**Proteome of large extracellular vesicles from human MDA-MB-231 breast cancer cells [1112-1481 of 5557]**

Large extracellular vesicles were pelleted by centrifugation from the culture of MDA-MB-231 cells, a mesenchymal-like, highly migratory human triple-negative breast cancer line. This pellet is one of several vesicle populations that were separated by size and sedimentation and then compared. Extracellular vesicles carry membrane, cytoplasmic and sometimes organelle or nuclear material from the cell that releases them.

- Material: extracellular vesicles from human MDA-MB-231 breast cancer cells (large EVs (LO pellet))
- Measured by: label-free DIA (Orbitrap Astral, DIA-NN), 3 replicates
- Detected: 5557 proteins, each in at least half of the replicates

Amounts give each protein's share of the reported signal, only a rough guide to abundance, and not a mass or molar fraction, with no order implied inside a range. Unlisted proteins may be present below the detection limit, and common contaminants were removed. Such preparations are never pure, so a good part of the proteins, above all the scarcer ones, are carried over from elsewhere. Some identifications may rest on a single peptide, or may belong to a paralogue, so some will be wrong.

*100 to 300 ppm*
- ABCD3 [P28288]  usual location: peroxisome
- ABHD17A [Q96GS6]  usual location: cell membrane and endosome membrane
- ACOT7 [O00154]  usual location: cytoplasm and cytosol
- ACP2 [P11117]  usual location: lysosome
- ACSL3 [O95573]  usual location: mitochondrion and peroxisome
- ACTR1A [P61163]  usual location: cytoplasm and cytoskeleton
- ADAM15 [Q13444]  usual location: endomembrane system and cell junction
- AKR1B1 [P15121]  usual location: cytoplasm
- ALAD [P13716]  usual location: cytoplasm and cytosol
- ALDH7A1 [P49419]  usual location: cytoplasm and cytosol
- ALG2 [Q9H553]  usual location: endoplasmic reticulum
- ANAPC16 [Q96DE5]  usual location: cytoplasm and nucleus
- ANXA8L1 [Q5VT79]
- APOO [Q9BUR5]  usual location: mitochondrion and secreted
- ATAD3B [Q5T9A4]  usual location: mitochondrion
- ATIC [P31939]  usual location: cytoplasm and cytosol
- ATP6V1B2 [P21281]  usual location: apical cell membrane and melanosome
- BASP1 [P80723]  usual location: cell membrane and cell projection
- BST2 [Q10589]  usual location: Golgi and cell membrane
- BTN2A1 [Q7KYR7]  usual location: membrane
- CAPZA2 [P47755]
- CCAR2 [Q8N163]  usual location: nucleus and cytoplasm
- CCN2 [P29279]  usual location: secreted and extracellular space
- CDH1 [P12830]  usual location: cell junction and adherens junction
- CERS2 [Q96G23]  usual location: endoplasmic reticulum
- CHMP3 [Q9Y3E7]  usual location: cytoplasm and cytosol
- COL4A1 [P02462]  usual location: secreted and extracellular space
- COMP [P49747]  usual location: secreted and extracellular space
- CORO1C [Q9ULV4]  usual location: cell membrane and cell projection
- CPNE8 [Q86YQ8]
- CTSL [P07711]  usual location: lysosome and apical cell membrane
- CYP20A1 [Q6UW02]  usual location: membrane
- DBR1 [Q9UK59]  usual location: nucleus
- DCTN1 [Q14203]  usual location: cytoplasm and cytoskeleton
- DHRS7 [Q9Y394]  usual location: endoplasmic reticulum
- DHX9 [Q08211]  usual location: nucleus and nucleoplasm
- ECHDC2 [Q86YB7]  usual location: mitochondrion
- EIF2S3 [P41091]  usual location: cytoplasm and cytosol
- EIF6 [P56537]  usual location: cytoplasm and nucleus
- EMC7 [Q9NPA0]  usual location: endoplasmic reticulum
- EMC8 [O43402]  usual location: endoplasmic reticulum
- EPS15 [P42566]  usual location: cytoplasm and cell membrane
- ERGIC3 [Q9Y282]  usual location: endoplasmic reticulum and Golgi
- FLVCR1 [Q9Y5Y0]  usual location: cell membrane and mitochondrion
- FUT8 [Q9BYC5]  usual location: Golgi
- GLRX3 [O76003]  usual location: cytoplasm and cytosol
- GNAQ [P50148]  usual location: cell membrane and Golgi
- GRK6 [P43250]  usual location: membrane
- HADHB [P55084]  usual location: mitochondrion and endoplasmic reticulum
- HFE [Q30201]  usual location: cell membrane
- HGSNAT [Q68CP4]  usual location: lysosome
- HIGD1A [Q9Y241]  usual location: mitochondrion
- HMOX2 [P30519]  usual location: microsome membrane and endoplasmic reticulum
- HSD17B11 [Q8NBQ5]  usual location: endoplasmic reticulum and lipid droplet
- IFITM3 [Q01628]  usual location: cell membrane and late endosome membrane
- JMJD6 [Q6NYC1]  usual location: nucleus and nucleoplasm
- JTB [O76095]  usual location: membrane and mitochondrion
- KIRREL1 [Q96J84]  usual location: cell membrane
- LANCL1 [O43813]  usual location: cytoplasm and cell membrane
- LEMD2 [Q8NC56]  usual location: nucleus and cytoplasm
- LSR [Q86X29]  usual location: cell membrane and cell junction
- MAD2L1 [Q13257]  usual location: nucleus and chromosome
- MAN2A1 [Q16706]  usual location: Golgi
- MAPRE1 [Q15691]  usual location: cytoplasm and cytoskeleton
- MGAT1 [P26572]  usual location: Golgi and cytoplasm
- MON1B [Q7L1V2]
- MRPL21 [Q7Z2W9]  usual location: mitochondrion
- MRPL4 [Q9BYD3]  usual location: mitochondrion
- MRPS2 [Q9Y399]  usual location: mitochondrion
- MT-ND6 [P03923]  usual location: mitochondrion
- MTHFD1 [P11586]  usual location: cytoplasm
- MYBPC2 [Q14324]
- NANS [Q9NR45]
- NDUFA11 [Q86Y39]  usual location: mitochondrion
- NDUFA4 [O00483]  usual location: mitochondrion
- NDUFA9 [Q16795]  usual location: mitochondrion
- NDUFB7 [P17568]  usual location: mitochondrion
- NHERF2 [Q15599]  usual location: endomembrane system and nucleus
- NUP93 [Q8N1F7]  usual location: nucleus and nuclear pore complex
- PACC1 [Q9H813]  usual location: cell membrane
- PANX1 [Q96RD7]  usual location: cell membrane and endoplasmic reticulum
- PARP1 [P09874]  usual location: chromosome and nucleus
- PDPR [Q8NCN5]  usual location: mitochondrion
- PLAUR [Q03405]  usual location: cell membrane and cell projection
- PLBD2 [Q8NHP8]  usual location: lysosome
- PLOD1 [Q02809]  usual location: rough endoplasmic reticulum membrane
- PLSCR4 [Q9NRQ2]  usual location: cell membrane and nucleus
- PNP [P00491]  usual location: cytoplasm
- POR [P16435]  usual location: endoplasmic reticulum
- PRDX5 [P30044]  usual location: mitochondrion and cytoplasm
- PRMT1 [Q99873]  usual location: nucleus and nucleoplasm
- PSMB5 [P28074]  usual location: cytoplasm and nucleus
- PSMC1 [P62191]  usual location: cytoplasm and nucleus
- PSMD11 [O00231]  usual location: nucleus and cytoplasm
- PSMD7 [P51665]
- PTGFRN [Q9P2B2]  usual location: endoplasmic reticulum and Golgi
- PTPRA [P18433]  usual location: cell membrane and cell junction
- PYCR2 [Q96C36]  usual location: cytoplasm and mitochondrion
- QSOX2 [Q6ZRP7]  usual location: membrane and secreted
- RACGAP1 [Q9H0H5]  usual location: nucleus and cytoplasm
- RAP1B [P61224]  usual location: cell membrane and cytoplasm
- RCN2 [Q14257]  usual location: endoplasmic reticulum
- REEP5 [Q00765]  usual location: endoplasmic reticulum and sarcoplasmic reticulum membrane
- RETREG3 [Q86VR2]  usual location: endoplasmic reticulum
- REXO2 [Q9Y3B8]  usual location: mitochondrion and cytoplasm
- RFTN1 [Q14699]  usual location: cell membrane and cytoplasm
- RNF149 [Q8NC42]  usual location: membrane
- RPL14 [P50914]  usual location: cytoplasm
- RPL36AL [Q969Q0]  usual location: cytoplasm
- RRAS2 [P62070]  usual location: cell membrane and Golgi
- RTN3 [O95197]  usual location: endoplasmic reticulum and Golgi
- SERPINB1 [P30740]  usual location: secreted and cytoplasm
- SH3BGRL3 [Q9H299]  usual location: cytoplasm and cytosol
- SKIC3 [Q6PGP7]  usual location: cytoplasm and nucleus
- SLC12A2 [P55011]  usual location: basolateral cell membrane
- SLC20A1 [Q8WUM9]  usual location: cell membrane
- SLC25A33 [Q9BSK2]  usual location: mitochondrion
- SLC39A1 [Q9NY26]  usual location: cell membrane and endoplasmic reticulum
- SNAP23 [O00161]  usual location: cell membrane and synapse
- SNRNP200 [O75643]  usual location: nucleus
- SNRPD2 [P62316]  usual location: cytoplasm and cytosol
- SORCS2 [Q96PQ0]  usual location: cell membrane and cell projection
- SPTLC1 [O15269]  usual location: endoplasmic reticulum
- SSB [P05455]  usual location: nucleus
- STXBP3 [O00186]  usual location: cytoplasm and cytosol
- TMEM104 [Q8NE00]  usual location: membrane
- TMEM50A [O95807]  usual location: membrane
- TMTC3 [Q6ZXV5]  usual location: membrane and endoplasmic reticulum
- TOMM6 [Q96B49]  usual location: mitochondrion
- TPT1 [P13693]  usual location: cytoplasm
- TRAM2 [Q15035]  usual location: membrane
- TRIM16 [O95361]  usual location: cytoplasm
- TSPAN14 [Q8NG11]  usual location: cell membrane
- TUBB1 [Q9H4B7]  usual location: cytoplasm and cytoskeleton
- TUSC3 [Q13454]  usual location: endoplasmic reticulum
- TXNL1 [O43396]  usual location: cytoplasm and nucleus
- U2AF1 [Q01081]  usual location: nucleus
- UBE2I [P63279]  usual location: nucleus and cytoplasm
- UBE2L3 [P68036]  usual location: nucleus and cytoplasm
- VPS35 [Q96QK1]  usual location: cytoplasm and membrane
- WARS1 [P23381]  usual location: cytoplasm
- YBX3 [P16989]  usual location: cytoplasm and nucleus
- YIPF6 [Q96EC8]  usual location: Golgi
- YTHDF2 [Q9Y5A9]  usual location: cytoplasm and cytosol

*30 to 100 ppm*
- ABCB10 [Q9NRK6]  usual location: mitochondrion
- ABHD12 [Q8N2K0]  usual location: endoplasmic reticulum
- ABI1 [Q8IZP0]  usual location: cytoplasm and nucleus
- ADPGK [Q9BRR6]  usual location: secreted
- AIDA [Q96BJ3]
- AIFM1 [O95831]  usual location: mitochondrion and cytoplasm
- AKR7A2 [O43488]  usual location: mitochondrion and Golgi
- ANXA4 [P09525]  usual location: zymogen granule membrane
- ANXA7 [P20073]
- ARG1 [P05089]  usual location: cytoplasm and cytoplasmic granule
- ARHGAP1 [Q07960]  usual location: cytoplasm
- ARIH1 [Q9Y4X5]  usual location: cytoplasm and nucleus
- ARL1 [P40616]  usual location: Golgi and membrane
- ARL6IP1 [Q15041]  usual location: endomembrane system and endoplasmic reticulum
- ATP6V1A [P38606]  usual location: cytoplasm and cytosol
- BACE2 [Q9Y5Z0]  usual location: cell membrane and Golgi
- BCS1L [Q9Y276]  usual location: mitochondrion
- BROX [Q5VW32]  usual location: nucleus
- C1GALT1 [Q9NS00]  usual location: membrane
- CALD1 [Q05682]  usual location: cytoplasm and cytoskeleton
- CAPRIN1 [Q14444]  usual location: cytoplasm and cytoplasmic ribonucleoprotein granule
- CBX3 [Q13185]  usual location: nucleus
- CCN1 [O00622]  usual location: secreted
- CFL2 [Q9Y281]  usual location: nucleus and cytoplasm
- CHIC2 [Q9UKJ5]  usual location: cell membrane and cytoplasmic vesicle
- CHMP6 [Q96FZ7]  usual location: endomembrane system and endosome membrane
- CKAP5 [Q14008]  usual location: cytoplasm and cytoskeleton
- CLDN3 [O15551]  usual location: cell junction and tight junction
- CLGN [O14967]  usual location: endoplasmic reticulum
- CLN6 [Q9NWW5]  usual location: endoplasmic reticulum
- CLNS1A [P54105]  usual location: cytoplasm and cytosol
- COL11A1 [P12107]  usual location: secreted and extracellular space
- COL12A1 [Q99715]  usual location: secreted and extracellular space
- COL5A1 [P20908]  usual location: secreted and extracellular space
- COPB1 [P53618]  usual location: cytoplasm and Golgi
- CRYZ [Q08257]  usual location: cytoplasm
- CSNK2B [P67870]  usual location: nucleus
- CST3 [P01034]  usual location: secreted
- CTBP2 [P56545]  usual location: nucleus and synapse
- CTNNA1 [P35221]  usual location: cytoplasm and cytoskeleton
- CTSH [P09668]  usual location: lysosome
- CUL2 [Q13617]  usual location: nucleus
- DAGLB [Q8NCG7]  usual location: cell membrane
- DAP3 [P51398]  usual location: mitochondrion
- DARS1 [P14868]  usual location: cytoplasm and cytosol
- DCBLD2 [Q96PD2]  usual location: membrane
- DCTN2 [Q13561]  usual location: cytoplasm and cytoskeleton
- DDX3X [O00571]  usual location: cell membrane and nucleus
- DDX42 [Q86XP3]  usual location: cytoplasm and nucleus
- DGAT1 [O75907]  usual location: endoplasmic reticulum
- DHODH [Q02127]  usual location: mitochondrion
- DHX30 [Q7L2E3]  usual location: cytoplasm and mitochondrion
- DNAJA3 [Q96EY1]  usual location: mitochondrion and cytoplasm
- DNAJC10 [Q8IXB1]  usual location: endoplasmic reticulum
- DNAJC19 [Q96DA6]  usual location: mitochondrion
- DNASE2 [O00115]  usual location: lysosome
- DOCK9 [Q9BZ29]  usual location: endomembrane system
- DST [Q03001]  usual location: cytoplasm and cytoskeleton
- ECI1 [P42126]  usual location: mitochondrion
- EFNB2 [P52799]  usual location: cell membrane and cell junction
- EIF2S2 [P20042]  usual location: cytoplasm and cytosol
- EPPK1 [P58107]  usual location: cytoplasm and cytoskeleton
- ERBIN [Q96RT1]  usual location: cell junction and hemidesmosome
- ERMP1 [Q7Z2K6]  usual location: endoplasmic reticulum
- ETFDH [Q16134]  usual location: mitochondrion
- FARP1 [Q9Y4F1]  usual location: cell membrane and synapse
- FARSB [Q9NSD9]  usual location: cytoplasm
- FKBP9 [O95302]  usual location: endoplasmic reticulum
- G3BP1 [Q13283]  usual location: cytoplasm and cytosol
- GATAD2B [Q8WXI9]  usual location: nucleus and chromosome
- GBA1 [P04062]  usual location: lysosome
- GCAT [O75600]  usual location: mitochondrion and nucleus
- GCSH [P23434]  usual location: mitochondrion
- GNG5 [P63218]  usual location: cell membrane
- GPR107 [Q5VW38]  usual location: cell membrane and Golgi
- GRPEL1 [Q9HAV7]  usual location: mitochondrion
- HAS2 [Q92819]  usual location: cell membrane and endoplasmic reticulum
- HCCS [P53701]  usual location: mitochondrion and membrane
- HIBADH [P31937]  usual location: mitochondrion
- HMGB1 [P09429]  usual location: nucleus and chromosome
- HMGB2 [P26583]  usual location: nucleus and chromosome
- HNRNPR [O43390]  usual location: nucleus and microsome
- HS2ST1 [Q7LGA3]  usual location: Golgi
- HSPB1 [P04792]  usual location: cytoplasm and nucleus
- HTRA1 [Q92743]  usual location: cell membrane and secreted
- IGSF8 [Q969P0]  usual location: cell membrane
- ILF2 [Q12905]  usual location: nucleus and nucleolus
- IMPDH2 [P12268]  usual location: cytoplasm and nucleus
- ITGB6 [P18564]  usual location: cell membrane and cell junction
- ITPR3 [Q14573]  usual location: endoplasmic reticulum and cytoplasmic vesicle
- KCNN4 [O15554]  usual location: cell membrane and cell projection
- KIF5B [P33176]  usual location: cytoplasm and cytoskeleton
- KRT19 [P08727]
- LACTB [P83111]  usual location: mitochondrion
- LAMTOR1 [Q6IAA8]  usual location: lysosome and late endosome membrane
- LCP1 [P13796]  usual location: cytoplasm and cytoskeleton
- LIMS1 [P48059]  usual location: cell junction and focal adhesion
- LMF2 [Q9BU23]  usual location: endoplasmic reticulum
- LRP10 [Q7Z4F1]  usual location: membrane and coated pit
- LRRC57 [Q8N9N7]  usual location: membrane
- LRRC8C [Q8TDW0]  usual location: cell membrane and endoplasmic reticulum
- LSM3 [P62310]  usual location: nucleus
- LYN [P07948]  usual location: cell membrane and nucleus
- MACF1 [Q9UPN3]  usual location: cytoplasm and cytoskeleton
- MANF [P55145]  usual location: secreted and endoplasmic reticulum
- MAPK14 [Q16539]  usual location: cytoplasm and nucleus
- MAT2A [P31153]
- MCTS1 [Q9ULC4]  usual location: cytoplasm
- MCUB [Q9NWR8]  usual location: mitochondrion
- MESD [Q14696]  usual location: endoplasmic reticulum
- MRPL47 [Q9HD33]  usual location: mitochondrion
- MRS2 [Q9HD23]  usual location: mitochondrion
- MYH4 [Q9Y623]  usual location: cytoplasm and myofibril
- NAA15 [Q9BXJ9]  usual location: cytoplasm and nucleus
- NASP [P49321]  usual location: cytoplasm and nucleus
- NAXE [Q8NCW5]  usual location: mitochondrion and secreted
- NCKAP1 [Q9Y2A7]  usual location: cell membrane and cell projection
- NDUFB11 [Q9NX14]  usual location: mitochondrion
- NLN [Q9BYT8]  usual location: mitochondrion and cytoplasm
- NOLC1 [Q14978]  usual location: nucleus and nucleolus
- OSBPL8 [Q9BZF1]  usual location: endoplasmic reticulum and nucleus
- OXA1L [Q15070]  usual location: mitochondrion
- PACSIN2 [Q9UNF0]  usual location: cytoplasm and cytoskeleton
- PARVA [Q9NVD7]  usual location: cell junction and focal adhesion
- PBDC1 [Q9BVG4]
- PCMT1 [P22061]  usual location: cytoplasm and cytosol
- PCNA [P12004]  usual location: nucleus
- PDK3 [Q15120]  usual location: mitochondrion
- PDLIM5 [Q96HC4]  usual location: postsynaptic density and presynapse
- PEPD [P12955]
- PFDN2 [Q9UHV9]  usual location: nucleus and cytoplasm
- PIGK [Q92643]  usual location: endoplasmic reticulum
- PIGS [Q96S52]  usual location: endoplasmic reticulum
- PITRM1 [Q5JRX3]  usual location: mitochondrion
- PLCB3 [Q01970]  usual location: cytoplasm and membrane
- PLIN3 [O60664]  usual location: lipid droplet and endosome membrane
- PNPT1 [Q8TCS8]  usual location: cytoplasm and mitochondrion
- POGLUT3 [Q7Z4H8]  usual location: endoplasmic reticulum
- PPME1 [Q9Y570]
- PRAF2 [O60831]  usual location: endosome membrane
- PRKAR2A [P13861]  usual location: cytoplasm and cell membrane
- PRKCA [P17252]  usual location: cytoplasm and cell membrane
- PSMC2 [P35998]  usual location: cytoplasm
- PSMD5 [Q16401]
- PSMF1 [Q92530]  usual location: cytoplasm and endoplasmic reticulum
- PTCD3 [Q96EY7]  usual location: mitochondrion
- PTK7 [Q13308]  usual location: membrane and cell junction
- PTPRG [P23470]  usual location: membrane
- RAB13 [P51153]  usual location: cell membrane and cytoplasmic vesicle membrane
- RAB22A [Q9UL26]  usual location: endosome membrane and cell membrane
- RAB3GAP1 [Q15042]  usual location: cytoplasm and endoplasmic reticulum
- RAB8A [P61006]  usual location: cell membrane and Golgi
- RAB8B [Q92930]  usual location: cell membrane and cytoplasmic vesicle
- RANBP1 [P43487]
- RBBP7 [Q16576]  usual location: nucleus
- RBM8A [Q9Y5S9]  usual location: nucleus and cytoplasm
- RFT1 [Q96AA3]  usual location: endoplasmic reticulum
- RHOC [P08134]  usual location: cell membrane and cleavage furrow
- RNF167 [Q9H6Y7]  usual location: lysosome and endosome membrane
- RNH1 [P13489]  usual location: cytoplasm and nucleus
- RPL18A [Q02543]  usual location: cytoplasm
- RPL27 [P61353]  usual location: cytoplasm and cytosol
- RPL3 [P39023]  usual location: nucleus and nucleolus
- RPS15 [P62841]  usual location: cytoplasm
- RPS17 [P08708]  usual location: cytoplasm and nucleus
- RPS23 [P62266]  usual location: cytoplasm and cytosol
- RSU1 [Q15404]
- SART3 [Q15020]  usual location: nucleus and nucleoplasm
- SEC23B [Q15437]  usual location: cytoplasmic vesicle and copii-coated vesicle membrane
- SEC24C [P53992]  usual location: cytoplasmic vesicle and copii-coated vesicle membrane
- SF3B1 [O75533]  usual location: nucleus
- SF3B2 [Q13435]  usual location: nucleus
- SF3B3 [Q15393]  usual location: nucleus
- SFT2D2 [O95562]  usual location: membrane
- SLC12A4 [Q9UP95]  usual location: cell membrane
- SLC16A7 [O60669]  usual location: cell membrane and basolateral cell membrane
- SLC25A20 [O43772]  usual location: mitochondrion
- SLC35A2 [P78381]  usual location: endoplasmic reticulum and Golgi
- SLC35B1 [P78383]  usual location: endoplasmic reticulum
- SLC38A2 [Q96QD8]  usual location: cell membrane
- SLC6A11 [P48066]  usual location: cell membrane
- SLC9A6 [Q92581]  usual location: endosome membrane and recycling endosome membrane
- SLIRP [Q9GZT3]  usual location: mitochondrion and nucleus
- SMIM15 [Q7Z3B0]  usual location: membrane
- SNX1 [Q13596]  usual location: endosome membrane and Golgi
- SNX2 [O60749]  usual location: early endosome membrane and cell projection
- SOD1 [P00441]  usual location: cytoplasm and nucleus
- SORT1 [Q99523]  usual location: Golgi and endosome membrane
- SPTLC2 [O15270]  usual location: endoplasmic reticulum
- SRPRA [P08240]  usual location: endoplasmic reticulum
- SRSF3 [P84103]  usual location: nucleus and cytoplasm
- STK10 [O94804]  usual location: cell membrane
- STX12 [Q86Y82]  usual location: endosome membrane and Golgi
- STX8 [Q9UNK0]  usual location: membrane
- STXBP1 [P61764]  usual location: cytoplasm and cytosol
- SUCLA2 [Q9P2R7]  usual location: mitochondrion
- SUN1 [O94901]  usual location: nucleus
- TAP1 [Q03518]  usual location: endoplasmic reticulum
- TARS2 [Q9BW92]  usual location: mitochondrion
- TCIRG1 [Q13488]  usual location: membrane
- TGFBI [Q15582]  usual location: secreted and extracellular space
- TM9SF1 [O15321]  usual location: lysosome and cytoplasmic vesicle
- TMEM106B [Q9NUM4]  usual location: late endosome membrane and lysosome
- TMEM126A [Q9H061]  usual location: mitochondrion
- TMEM14C [Q9P0S9]  usual location: mitochondrion
- TMEM192 [Q8IY95]  usual location: lysosome and late endosome
- TMEM245 [Q9H330]  usual location: membrane
- TMEM38B [Q9NVV0]  usual location: endoplasmic reticulum
- TNFRSF10A [O00220]  usual location: cell membrane and membrane raft
- TOP1 [P11387]  usual location: nucleus and nucleolus
- TOR1A [O14656]  usual location: endoplasmic reticulum and nucleus
- TOR4A [Q9NXH8]  usual location: membrane
- TPBG [Q13641]  usual location: cell membrane
- TRIP11 [Q15643]  usual location: Golgi and cytoplasm
- TSPAN6 [O43657]  usual location: membrane
- UBE2M [P61081]
- UBTD1 [Q9HAC8]
- VANGL1 [Q8TAA9]  usual location: cell membrane
- VARS1 [P26640]
- VMA21 [Q3ZAQ7]  usual location: endoplasmic reticulum and cytoplasmic vesicle
- VMP1 [Q96GC9]  usual location: endoplasmic reticulum and cell membrane
- WLS [Q5T9L3]  usual location: Golgi and cytoplasmic vesicle membrane
- XRCC4 [Q13426]  usual location: nucleus and chromosome
- YARS2 [Q9Y2Z4]  usual location: mitochondrion
- YIPF4 [Q9BSR8]  usual location: Golgi
- YKT6 [O15498]  usual location: cytoplasm and cytosol